# ydeI Uncharacterized protein YdeI, Escherichia coli [P31130]

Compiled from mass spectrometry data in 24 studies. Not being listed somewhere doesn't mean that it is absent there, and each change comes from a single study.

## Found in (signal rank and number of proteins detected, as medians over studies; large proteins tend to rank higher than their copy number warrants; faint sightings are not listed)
  cultured cells (Escherichia coli with Escherichia phage hildybeyeler) | no. 550 of 2400 (1 study)
  biofilm | no. 840 of 2100 (2 studies, 750 to 930)
  cultured cells | no. 920 of 2200 (19 studies, middle half 620 to 1200)

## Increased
  editing-deficient IleRS vs wild-type IleRS, both with clpB deletion and valine added, in Escherichia coli K-12 cells: 1.9× (n=4)
  editing-deficient IleRS vs wild-type IleRS, both with clpB deletion and norvaline added, in Escherichia coli K-12 cells: 2.1× (n=4)
  valine added vs no addition, editing-deficient IleRS with clpB deletion, in Escherichia coli K-12 cells: 2.8× (n=4)
  norvaline added vs no addition, editing-deficient IleRS with clpB deletion, in Escherichia coli K-12 cells: 2.3× (n=4); this study has 2 more such comparisons
  early stationary phase vs exponential phase, in Escherichia coli K-12 DH5α cells grown in M9LB medium: 2.3× (n=3)
  sdsR deletion vs wild type, in Escherichia coli K-12 MG1655 cells grown in Gutnick minimal medium and nitrogen-starved for 24 h: 1.4× (n=3)
  lon E240K suppressor vs rnpA49 parent, both at 40 C, in Escherichia coli K-12 MG1655 cultures: 1.8× (n=2)
  argR deletion vs wild type, both in glucose, in Escherichia coli BW25113 cells grown in M9 minimal medium: 2.3× (n=3)
  Resc4 expression vs natural metC expression, in soluble fraction of E. coli delta metC cells grown in minimal medium to stationary phase: quantified only in Resc4 soluble (n=3)

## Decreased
  TMN-selected variant TMN_2 vs parental strain, both water controls, in biofilms of Escherichia coli variant TMN_2 derived from strain Ec1655 vs biofilms of Escherichia coli strain Ec1655: 1.8× (n=4)
  90 min outgrowth vs stationary phase (0 min), in Escherichia coli K-12 cells growing in LB: 4.2× (n=2)
  exponential phase vs lag phase, in Escherichia coli K-12 DH5α cells grown in M9LB medium: 1.3× (n=3)
  hfq deletion vs wild type, in Escherichia coli K-12 MG1655 cells grown in Gutnick minimal medium and nitrogen-starved for 24 h: 3.9× (n=3)
  glucose plus casamino acids vs glucose only, argR deletion, in Escherichia coli BW25113 cells grown in M9 minimal medium: 2× (n=3)
  glucose plus casamino acids vs glucose only, strain LY177, in Escherichia coli cells grown in M9 minimal medium: quantified only in LY177 glucose (n=3)
  0.5 mM IPTG vs no IPTG, phaB plasmid, in engineered E. coli strain MX203 cultures: 1.7× (n=3)